Liver proteome of C26 tumour-bearing cachectic mice versus PBS-injected controls (1 to 315 of 631)

Male CD2F1 mice were injected subcutaneously with C26 colon carcinoma cells, a standard model of cancer cachexia, or with PBS, and both groups were treated with vehicle only. Whole livers were collected once the tumour-bearing mice had lost substantial body weight. Cachexia is marked by systemic inflammation and a hepatic acute-phase response.

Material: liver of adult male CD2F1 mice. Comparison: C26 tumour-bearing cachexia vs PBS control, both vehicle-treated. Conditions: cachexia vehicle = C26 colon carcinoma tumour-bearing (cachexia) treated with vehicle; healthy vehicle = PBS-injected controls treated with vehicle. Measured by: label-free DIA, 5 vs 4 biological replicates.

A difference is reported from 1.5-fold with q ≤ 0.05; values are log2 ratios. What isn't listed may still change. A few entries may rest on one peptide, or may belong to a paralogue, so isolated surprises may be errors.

Of 5296 proteins compared, 360 were higher and 271 lower in “cachexia vehicle” than in “healthy vehicle”.

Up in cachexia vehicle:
Mt2 (Metallothionein-2): +8.8, 5/5 agree; Mt1 (Metallothionein-1): +7.1, 5/5 agree; Dop1a (Protein DOP1A): +5.2, 5/5 agree; Apcs (Serum amyloid P-component): +5.0, 5/5 agree; Naa16 (N-alpha-acetyltransferase 16, NatA auxiliary subunit): +4.1, 5/5 agree; Hp (Haptoglobin): +4.1, 5/5 agree; Prg4 (Proteoglycan 4): +4.0, 5/5 agree; Nnmt (Nicotinamide N-methyltransferase): +3.4, 5/5 agree; Orm1 (Alpha-1-acid glycoprotein 1): +3.1, 5/5 agree; Itih4 (Inter alpha-trypsin inhibitor, heavy chain 4): +3.1, 5/5 agree; Isyna1 (Inositol-3-phosphate synthase 1): +3.0, 5/5 agree; Itih3 (Inter-alpha-trypsin inhibitor heavy chain H3): +2.9, 5/5 agree; Ang (Angiogenin): +2.8, 5/5 agree; Steap4 (Metalloreductase STEAP4): +2.7, 5/5 agree; Serpina3n (Serine protease inhibitor A3N): +2.7, 5/5 agree; Ngp (Neutrophilic granule protein): +2.6, 5/5 agree; Hpx (Hemopexin): +2.5, 5/5 agree; Mpo (Myeloperoxidase): +2.3, 5/5 agree; Cyp17a1 (Steroid 17-alpha-hydroxylase/17,20 lyase): +2.3, 5/5 agree; S100a9 (Protein S100-A9): +2.2, 5/5 agree; Fabp5 (Fatty acid-binding protein 5): +2.2, 5/5 agree; Tmem176b (Transmembrane protein 176B): +2.2, 5/5 agree.
Acnat2 (Acyl-coenzyme A amino acid N-acyltransferase 2): +2.2, 5/5 agree; Tat (Tyrosine aminotransferase): +2.2, 5/5 agree; Serpina10 (Protein Z-dependent protease inhibitor): +2.0, 5/5 agree; Fgb (Fibrinogen beta chain): +2.0, 5/5 agree; B3galt1 (Beta-1,3-galactosyltransferase 1): +2.0, 5/5 agree; Fgg (Fibrinogen gamma chain): +2.0, 5/5 agree; Fga (Fibrinogen alpha chain): +1.9, 5/5 agree; Basp1 (Brain acid soluble protein 1): +1.9, 5/5 agree; S100a8 (Protein S100-A8): +1.9, 5/5 agree; Cyp2c39 (Cytochrome P450 2C39): +1.8, 5/5 agree; Casp1 (Caspase-1): +1.8, 5/5 agree; Ctsc (Dipeptidyl peptidase 1): +1.8, 5/5 agree; Ifitm1 (Interferon-induced transmembrane protein 1): +1.7, 5/5 agree; St3gal1 (CMP-N-acetylneuraminate-beta-galactosamide-alpha-2,3-sialyltransferase 1): +1.7, 5/5 agree; St3gal4 (CMP-N-acetylneuraminate-beta-galactosamide-alpha-2,3-sialyltransferase 4): +1.7, 5/5 agree; Gpr39 (G-protein coupled receptor 39): +1.6, 5/5 agree; Sipa1 (Signal-induced proliferation-associated protein 1): +1.6, 4/4 agree; Slc39a14 (Metal cation symporter ZIP14): +1.6, 5/5 agree; Mustn1 (Musculoskeletal embryonic nuclear protein 1): +1.6, 5/5 agree; Cyp3a13 (Cytochrome P450 3A13): +1.6, 5/5 agree; Slc3a1 (Amino acid transporter heavy chain SLC3A1): +1.6, 5/5 agree; Ptp4a1 (Protein tyrosine phosphatase type IVA 1): +1.6, 5/5 agree.
Tacc2 (Transforming acidic coiled-coil-containing protein 2): +1.6, 5/5 agree; Lpgat1 (Acyl-CoA:lysophosphatidylglycerol acyltransferase 1): +1.6, 5/5 agree; Flot1 (Flotillin-1): +1.6, 5/5 agree; Cd302 (CD302 antigen): +1.6, 5/5 agree; C3 (Complement C3): +1.5, 5/5 agree; Efna1 (Ephrin-A1): +1.5, 5/5 agree; Litaf (Lipopolysaccharide-induced tumor necrosis factor-alpha factor homolog): +1.5, 5/5 agree; Leprotl1 (Leptin receptor overlapping transcript-like 1): +1.5, 5/5 agree; Trex1 (Three-prime repair exonuclease 1): +1.4, 5/5 agree; Cd163 (Scavenger receptor cysteine-rich type 1 protein M130): +1.4, 5/5 agree; Tspan14 (Tetraspanin-14): +1.4, 5/5 agree; Csf1r (Macrophage colony-stimulating factor 1 receptor): +1.4, 5/5 agree; Cfh (Complement factor H): +1.4, 5/5 agree; Ltf (Lactotransferrin): +1.4, 5/5 agree; Rab4b (Ras-related protein Rab-4B): +1.4, 5/5 agree; Cd44 (CD44 antigen): +1.4, 5/5 agree; Ambp (Protein AMBP): +1.4, 5/5 agree; Plek (Pleckstrin): +1.4, 5/5 agree; Pycard (Apoptosis-associated speck-like protein containing a CARD): +1.4, 5/5 agree; Orm2 (Alpha-1-acid glycoprotein 2): +1.4, 5/5 agree; Flot2 (Flotillin-2): +1.4, 5/5 agree; Mat1a (S-adenosylmethionine synthase isoform type-1): +1.4, 5/5 agree.
Gjb2 (Gap junction beta-2 protein): +1.3, 5/5 agree; Fkbp5 (Peptidyl-prolyl cis-trans isomerase FKBP5): +1.3, 5/5 agree; Ppm1l (Protein phosphatase 1L): +1.3, 5/5 agree; Paqr9 (Membrane progesterone receptor epsilon): +1.3, 5/5 agree; Bet1l (BET1-like protein): +1.3, 5/5 agree; Tbl1xr1 (F-box-like/WD repeat-containing protein TBL1XR1): +1.3, 5/5 agree; Cdo1 (Cysteine dioxygenase type 1): +1.3, 5/5 agree; Cpb2 (Carboxypeptidase B2): +1.3, 5/5 agree; Lyz2 (Lysozyme C-2): +1.3, 5/5 agree; Eppk1 (Epiplakin): +1.3, 5/5 agree; Cmtm6 (CKLF-like MARVEL transmembrane domain-containing protein 6): +1.2, 5/5 agree; Slc38a3 (Sodium-coupled neutral amino acid transporter 3): +1.2, 5/5 agree; Clca3a1 (Calcium-activated chloride channel regulator 3A-1): +1.2, 5/5 agree; Sec22a (Vesicle-trafficking protein SEC22a): +1.2, 5/5 agree; Clec4f (C-type lectin domain family 4 member F): +1.2, 5/5 agree; Rbm3 (RNA-binding protein 3): +1.2, 5/5 agree; Aif1 (Allograft inflammatory factor 1): +1.2, 5/5 agree; Cyth3/Cyth2/Cyth1 (Cytohesin-3): +1.2, 5/5 agree; Icam1 (Intercellular adhesion molecule 1): +1.2, 5/5 agree; Ifitm2 (Interferon-induced transmembrane protein 2): +1.2, 5/5 agree; Rnase4 (Ribonuclease 4): +1.2, 5/5 agree; Kng1 (Kininogen-1): +1.2, 5/5 agree.
Fcgr2 (Low affinity immunoglobulin gamma Fc region receptor II): +1.2, 5/5 agree; Sult1a1 (Sulfotransferase 1A1): +1.1, 5/5 agree; Qsox1 (Sulfhydryl oxidase 1): +1.1, 5/5 agree; Bin2 (Bridging integrator 2): +1.1, 5/5 agree; Rab30 (Ras-related protein Rab-30): +1.1, 5/5 agree; Stat3 (Signal transducer and activator of transcription 3): +1.1, 5/5 agree; Q8K039 (Uncharacterized protein KIAA1143 homolog): +1.1, 5/5 agree; Ighg1 (Ig gamma-1 chain C region secreted form): +1.1, 5/5 agree; Jtb (Protein JTB): +1.1, 5/5 agree; Edc3 (Enhancer of mRNA-decapping protein 3): +1.1, 5/5 agree; Man1a2 (Mannosyl-oligosaccharide 1,2-alpha-mannosidase IB): +1.1, 5/5 agree; Rcn1 (Reticulocalbin-1): +1.1, 5/5 agree; P84750 (Ig kappa chain V region Mem5): +1.1, 5/5 agree; Fermt3 (Fermitin family homolog 3): +1.1, 5/5 agree; Emilin1 (EMILIN-1): +1.1, 5/5 agree; Vtn (Vitronectin): +1.1, 5/5 agree; H1-3 (Histone H1.3): +1.1, 5/5 agree; Apbb1ip (Amyloid beta A4 precursor protein-binding family B member 1-interacting protein): +1.1, 5/5 agree; Itgb2 (Integrin beta-2): +1.1, 5/5 agree; Lxn (Latexin): +1.1, 5/5 agree; Psen2 (Presenilin-2): +1.1, 5/5 agree; Dynll1 (Dynein light chain 1, cytoplasmic): +1.1, 5/5 agree.
B4galt1 (Beta-1,4-galactosyltransferase 1): +1.0, 5/5 agree; Fn1 (Fibronectin): +1.0, 5/5 agree; P01636 (Ig kappa chain V-V region MOPC 149): +1.0, 5/5 agree; Man2a1 (Alpha-mannosidase 2): +1.0, 5/5 agree; Ppp1r14b (Protein phosphatase 1 regulatory subunit 14B): +1.0, 5/5 agree; Fas (Tumor necrosis factor receptor superfamily member 6): +1.0, 5/5 agree; Slc44a1 (Choline transporter-like protein 1): +1.0, 5/5 agree; As3mt (Arsenite methyltransferase): +1.0, 5/5 agree; Itgb3 (Integrin beta-3): +1.0, 5/5 agree; Msr1 (Macrophage scavenger receptor types I and II): +1.0, 5/5 agree; Ifi44l (Interferon-induced protein 44-like): +1.0, 5/5 agree; Epdr1 (Mammalian ependymin-related protein 1): +1.0, 5/5 agree; Cbr3 (Carbonyl reductase [NADPH] 3): +1.0, 5/5 agree; Lpin1 (Phosphatidate phosphatase LPIN1): +1.0, 5/5 agree; Cygb (Cytoglobin): +1.0, 5/5 agree; Ripk1 (Receptor-interacting serine/threonine-protein kinase 1): +1.0, 5/5 agree; Tmed3 (Transmembrane emp24 domain-containing protein 3): +1.0, 5/5 agree; Ehmt2 (Histone-lysine N-methyltransferase EHMT2): +1.0, 5/5 agree; Tlr13 (Toll-like receptor 13): +1.0, 5/5 agree; Tram2 (Translocating chain-associated membrane protein 2): +1.0, 5/5 agree; Ptpn1 (Tyrosine-protein phosphatase non-receptor type 1): +1.0, 5/5 agree; Sod3 (Extracellular superoxide dismutase [Cu-Zn]): +1.0, 5/5 agree.
Fetub (Fetuin-B): +1.0, 5/5 agree; Cd9 (CD9 antigen): +1.0, 5/5 agree; P01741 (Ig heavy chain V region): +1.0, 5/5 agree; Adam9 (Disintegrin and metalloproteinase domain-containing protein 9): +1.0, 5/5 agree; Smarcc1 (SWI/SNF complex subunit SMARCC1): +1.0, 5/5 agree; Fcer1g (High affinity immunoglobulin epsilon receptor subunit gamma): +0.9, 5/5 agree; Tgm2 (Protein-glutamine gamma-glutamyltransferase 2): +0.9, 5/5 agree.

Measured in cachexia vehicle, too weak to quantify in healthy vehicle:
Igkv12-41 (Immunoglobulin kappa chain variable 12-41): 4/5 replicates; Ggnbp2 (Gametogenetin-binding protein 2): 4/5 replicates; Lcn2 (Neutrophil gelatinase-associated lipocalin): 5/5 replicates; Ncf2 (Neutrophil cytosol factor 2): 5/5 replicates; Sharpin (Sharpin): 4/5 replicates; Cd14 (Monocyte differentiation antigen CD14): 5/5 replicates; Ly6d (Lymphocyte antigen 6D): 5/5 replicates; Clec1b (C-type lectin domain family 1 member B): 5/5 replicates; Il1r1 (Interleukin-1 receptor type 1): 5/5 replicates; Zbp1 (Z-DNA-binding protein 1): 5/5 replicates; Slc13a5 (Na(+)/citrate cotransporter): 4/5 replicates; Slc30a6 (Zinc transporter 6): 4/5 replicates; Slc6a9 (Sodium- and chloride-dependent glycine transporter 1): 4/5 replicates; Ifi27l2b (Interferon alpha-inducible protein 27-like protein 2B): 5/5 replicates; Shank3 (SH3 and multiple ankyrin repeat domains protein 3): 5/5 replicates; Nol3 (Nucleolar protein 3): 5/5 replicates; Gdpd1 (Lysophospholipase D GDPD1): 5/5 replicates; Retnlg (Resistin-like gamma): 4/5 replicates; Srd5a3 (Polyprenal reductase): 5/5 replicates; Ddx28 (Probable ATP-dependent RNA helicase DDX28): 5/5 replicates; Ifi204 (Interferon-activable protein 204): 5/5 replicates; Tbc1d13 (TBC1 domain family member 13): 5/5 replicates; Pck2 (Phosphoenolpyruvate carboxykinase [GTP], mitochondrial): 4/5 replicates.
Sparc (SPARC): 5/5 replicates; Renbp (N-acylglucosamine 2-epimerase): 5/5 replicates; Dqx1 (ATP-dependent RNA helicase homolog DQX1): 4/5 replicates; Siglec12 (Sialic acid-binding Ig-like lectin 12): 4/5 replicates; Pold1 (DNA polymerase delta catalytic subunit): 4/5 replicates; Cadm4 (Cell adhesion molecule 4): 4/5 replicates; Atp11a (Phospholipid-transporting ATPase IH): 5/5 replicates; Map3k5 (Mitogen-activated protein kinase kinase kinase 5): 5/5 replicates; Gmpr (GMP reductase 1): 5/5 replicates; Slc39a1 (Zinc transporter ZIP1): 5/5 replicates; Pros1 (Vitamin K-dependent protein S): 4/5 replicates; Lrrc8c (Volume-regulated anion channel subunit LRRC8C): 5/5 replicates; Fam234b (Protein FAM234B): 4/5 replicates.

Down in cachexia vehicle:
Mup20 (Major urinary protein 20): -3.1, 5/5 agree; Cyp2a5 (Cytochrome P450 2A5): -2.9, 5/5 agree; Cyp3a11 (Cytochrome P450 3A11): -2.9, 5/5 agree; Mup17 (Major urinary protein 17): -2.8, 5/5 agree; Etnppl (Ethanolamine-phosphate phospho-lyase): -2.7, 5/5 agree; Acaa1b (3-ketoacyl-CoA thiolase B, peroxisomal): -2.7, 5/5 agree; Chia (Acidic mammalian chitinase): -2.6, 4/4 agree; Ghitm (Growth hormone-inducible transmembrane protein): -2.6, 4/5 agree; Ces2c (Acylcarnitine hydrolase): -2.5, 5/5 agree; Acot1 (Acyl-coenzyme A thioesterase 1): -2.5, 5/5 agree; Cyp7a1 (Cytochrome P450 7A1): -2.4, 5/5 agree; Cyp1a2 (Cytochrome P450 1A2): -2.4, 5/5 agree; Ces1e (Carboxylesterase 1E): -2.4, 5/5 agree; Srd5a1 (3-oxo-5-alpha-steroid 4-dehydrogenase 1): -2.3, 5/5 agree; Gsta2 (Glutathione S-transferase A2): -2.3, 4/4 agree; Mup3 (Major urinary protein 3): -2.3, 5/5 agree; Mup1 (Major urinary protein 1): -2.2, 5/5 agree; Minar2 (Major intrinsically disordered NOTCH2-binding receptor 1-like homolog): -2.2, 5/5 agree; Tsc22d1 (TSC22 domain family protein 1): -2.1, 5/5 agree; Csad (Cysteine sulfinic acid decarboxylase): -2.1, 5/5 agree.
Hsd17b6 (17-beta-hydroxysteroid dehydrogenase type 6): -1.9, 5/5 agree; Slco1a1 (Solute carrier organic anion transporter family member 1A1): -1.8, 5/5 agree; Rrn3 (RNA polymerase I-specific transcription initiation factor RRN3): -1.8, 2/2 agree; Cyp4v2 (Cytochrome P450 4V2): -1.7, 5/5 agree; Ephx1 (Epoxide hydrolase 1): -1.7, 5/5 agree; Ttr (Transthyretin): -1.7, 5/5 agree; Gstp2 (Glutathione S-transferase P 2): -1.7, 4/4 agree; Elmo2 (Engulfment and cell motility protein 2): -1.7, 5/5 agree; Inmt (Indolethylamine N-methyltransferase): -1.6, 5/5 agree; Ehhadh (Peroxisomal bifunctional enzyme): -1.6, 5/5 agree; Aox3 (Aldehyde oxidase 3): -1.6, 5/5 agree; Ca3 (Carbonic anhydrase 3): -1.6, 5/5 agree; Acsl1 (Long-chain-fatty-acid--CoA ligase 1): -1.6, 5/5 agree; Hacd2 (Very-long-chain (3R)-3-hydroxyacyl-CoA dehydratase 2): -1.5, 5/5 agree; Cyp2c23 (Cytochrome P450 2C44): -1.5, 5/5 agree; Cyp2c29 (Cytochrome P450 2C29): -1.5, 5/5 agree; Aox1 (Aldehyde oxidase 1): -1.5, 5/5 agree; Thrsp (Thyroid hormone-inducible hepatic protein): -1.4, 5/5 agree; Acsl6 (Long-chain-fatty-acid--CoA ligase 6): -1.4, 5/5 agree; Uox (Uricase): -1.4, 5/5 agree.
Cyp7b1 (Cytochrome P450 7B1): -1.4, 5/5 agree; Aox2 (Aldehyde oxidase 2): -1.4, 2/2 agree; Acmsd (2-amino-3-carboxymuconate-6-semialdehyde decarboxylase): -1.4, 5/5 agree; Cyp8b1 (7-alpha-hydroxycholest-4-en-3-one 12-alpha-hydroxylase): -1.3, 5/5 agree; Hpgd (15-hydroxyprostaglandin dehydrogenase [NAD(+)]): -1.3, 5/5 agree; Aldh3a2 (Aldehyde dehydrogenase family 3 member A2): -1.3, 5/5 agree; Cdca3 (Cell division cycle-associated protein 3): -1.3, 5/5 agree; Pja1 (E3 ubiquitin-protein ligase Praja-1): -1.3, 5/5 agree; Lactb2 (Endoribonuclease LACTB2): -1.3, 5/5 agree; Ugp2 (UTP--glucose-1-phosphate uridylyltransferase): -1.2, 5/5 agree; Pah (Phenylalanine-4-hydroxylase): -1.2, 5/5 agree; Scp2 (Sterol carrier protein 2): -1.2, 5/5 agree; Phyh (Phytanoyl-CoA dioxygenase, peroxisomal): -1.2, 5/5 agree; Cwf19l2 (CWF19-like protein 2): -1.2, 3/3 agree; P18528 (Ig heavy chain V region 6.96): -1.2, 5/5 agree; Acbd5 (Acyl-CoA-binding domain-containing protein 5): -1.2, 5/5 agree; Sgk2 (Serine/threonine-protein kinase Sgk2): -1.2, 5/5 agree; Coq8a (Atypical kinase COQ8A, mitochondrial): -1.2, 5/5 agree; Jade2 (E3 ubiquitin-protein ligase Jade-2): -1.2, 5/5 agree; Hsd3b5 (NADPH-dependent 3-keto-steroid reductase Hsd3b5): -1.2, 5/5 agree.
Ces2e (Pyrethroid hydrolase Ces2e): -1.2, 5/5 agree; Abcd3 (ATP-binding cassette sub-family D member 3): -1.2, 5/5 agree; Gabarapl1 (Gamma-aminobutyric acid receptor-associated protein-like 1): -1.2, 5/5 agree; Apoc4 (Apolipoprotein C-IV): -1.1, 4/5 agree; Aacs (Acetoacetyl-CoA synthetase): -1.1, 5/5 agree; Apoc3 (Apolipoprotein C-III): -1.1, 5/5 agree; Amy1 (Alpha-amylase 1): -1.1, 5/5 agree; Slc22a27 (Solute carrier family 22 member 27): -1.1, 5/5 agree; Cyp2j6 (Cytochrome P450 2J6): -1.1, 5/5 agree; Rbp4 (Retinol-binding protein 4): -1.1, 5/5 agree; Cyp2f2 (Cytochrome P450 2F2): -1.1, 5/5 agree; Apoc2 (Apolipoprotein C-II): -1.1, 5/5 agree; Ormdl1 (ORM1-like protein 1): -1.1, 5/5 agree; Cat (Catalase): -1.1, 5/5 agree; Ddah1 (N(G),N(G)-dimethylarginine dimethylaminohydrolase 1): -1.1, 5/5 agree; Gstp1 (Glutathione S-transferase P 1): -1.1, 5/5 agree; Ugt2b17 (UDP-glucuronosyltransferase 2B17): -1.1, 5/5 agree; Uqcc5 (Ubiquinol-cytochrome c reductase complex assembly factor 5): -1.1, 5/5 agree; Cpd (Carboxypeptidase D): -1.1, 5/5 agree; Sc5d (Lathosterol oxidase): -1.1, 5/5 agree.
Ces1d (Carboxylesterase 1D): -1.1, 5/5 agree; Paqr7 (Membrane progestin receptor alpha): -1.1, 2/2 agree; Fmo1 (Flavin-containing monooxygenase 1): -1.1, 5/5 agree; Pla2g6 (85/88 kDa calcium-independent phospholipase A2): -1.1, 5/5 agree; Tmem177 (Transmembrane protein 177): -1.0, 5/5 agree; Ephx2 (Bifunctional epoxide hydrolase 2): -1.0, 5/5 agree; Cyp2d9 (Cytochrome P450 2D9): -1.0, 5/5 agree; Fabp1 (Fatty acid-binding protein, liver): -1.0, 5/5 agree; Pex11a (Peroxisomal membrane protein 11A): -1.0, 5/5 agree; Ddc (Aromatic-L-amino-acid decarboxylase): -1.0, 5/5 agree; Ttc39c (Tetratricopeptide repeat protein 39C): -1.0, 5/5 agree; Mup2 (Major urinary protein 2): -1.0, 5/5 agree; Ces3a (Carboxylesterase 3A): -1.0, 5/5 agree; Ugt1a7 (UDP-glucuronosyltransferase 1A7): -1.0, 5/5 agree; Abcg2 (Broad substrate specificity ATP-binding cassette transporter ABCG2): -1.0, 5/5 agree; Nat8 (N-acetyltransferase 8): -1.0, 5/5 agree; Plekhf1 (Pleckstrin homology domain-containing family F member 1): -1.0, 5/5 agree; Retsat (All-trans-retinol 13,14-reductase): -1.0, 5/5 agree; Apoc1 (Apolipoprotein C-I): -1.0, 5/5 agree; Elovl6 (Very long chain fatty acid elongase 6): -1.0, 3/3 agree.
Klkb1 (Plasma kallikrein): -1.0, 5/5 agree; Apoa2 (Apolipoprotein A-II): -1.0, 5/5 agree; Ifit3 (Interferon-induced protein with tetratricopeptide repeats 3): -1.0, 5/5 agree; Cyp2c50 (Cytochrome P450 2C50): -1.0, 5/5 agree; Cfd (Complement factor D): -1.0, 5/5 agree; Nat8f5 (Probable N-acetyltransferase family 8 member 5): -1.0, 5/5 agree; Me1 (NADP-dependent malic enzyme): -0.9, 5/5 agree; Tbcel (Tubulin-specific chaperone cofactor E-like protein): -0.9, 5/5 agree; Hsd17b11 (Estradiol 17-beta-dehydrogenase 11): -0.9, 5/5 agree; Mcpt9 (Mast cell protease 9): -0.9, 4/4 agree; Decr2 (Peroxisomal 2,4-dienoyl-CoA reductase [(3E)-enoyl-CoA-producing]): -0.9, 5/5 agree; Afmid (Kynurenine formamidase): -0.9, 5/5 agree; Cyp2c40 (Cytochrome P450 2C40): -0.9, 5/5 agree; Ces1f (Carboxylesterase 1F): -0.9, 5/5 agree; Mblac2 (Acyl-coenzyme A thioesterase MBLAC2): -0.9, 5/5 agree; Abca8a (ABC-type organic anion transporter ABCA8A): -0.9, 5/5 agree; Mtres1 (Mitochondrial transcription rescue factor 1): -0.9, 5/5 agree; Gstm1 (Glutathione S-transferase Mu 1): -0.9, 5/5 agree; Rad51d (DNA repair protein RAD51 homolog 4): -0.9, 5/5 agree; Ca14 (Carbonic anhydrase 14): -0.9, 5/5 agree.
Gys2 (Glycogen [starch] synthase, liver): -0.9, 5/5 agree; Fbxo21 (F-box only protein 21): -0.9, 5/5 agree; Ethe1 (Persulfide dioxygenase ETHE1, mitochondrial): -0.9, 5/5 agree; Sdhaf2 (Succinate dehydrogenase assembly factor 2, mitochondrial): -0.9, 5/5 agree; Pxmp4 (Peroxisomal membrane protein 4): -0.9, 5/5 agree; Esrra/Esrrb (Steroid hormone receptor ERR1): -0.9, 5/5 agree; Cyp2d10 (Cytochrome P450 2D10): -0.9, 5/5 agree; Sbf2 (Myotubularin-related protein 13): -0.9, 3/3 agree; Pctp (Phosphatidylcholine transfer protein): -0.9, 5/5 agree; Mug1 (Murinoglobulin-1): -0.9, 5/5 agree; Acadsb (Short/branched chain specific acyl-CoA dehydrogenase, mitochondrial): -0.9, 5/5 agree; Chchd2 (Coiled-coil-helix-coiled-coil-helix domain-containing protein 2): -0.8, 5/5 agree; Mrtfb (Myocardin-related transcription factor B): -0.8, 5/5 agree; Gsta4 (Glutathione S-transferase A4): -0.8, 5/5 agree; Fam13a (Protein FAM13A): -0.8, 5/5 agree; Nat8f7/Nat8f3 (N-acetyltransferase family 8 member 7): -0.8, 4/4 agree; Hsd3b3 (3 beta-hydroxysteroid dehydrogenase/Delta 5-->4-isomerase type 3): -0.8, 5/5 agree; Tmcc1 (Transmembrane and coiled-coil domains protein 1): -0.8, 4/4 agree; Chpt1 (Cholinephosphotransferase 1): -0.8, 5/5 agree.

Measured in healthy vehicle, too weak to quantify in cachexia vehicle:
Elovl3 (Very long chain fatty acid elongase 3): 4/4 replicates.

The rise of metallothioneins and acute-phase proteins (haptoglobin, serum amyloid P, Orm1, Itih3, Itih4, Serpina3n, hemopexin) fits the inflammatory state driven by the tumour. Neutrophil proteins such as Ngp, myeloperoxidase, S100a9 and Lcn2 also increase, pointing partly to leukocyte influx into the liver. Major urinary proteins and many cytochrome P450s fall, and mitochondrial and peroxisomal proteins are lower overall, consistent with suppressed hepatic oxidative metabolism.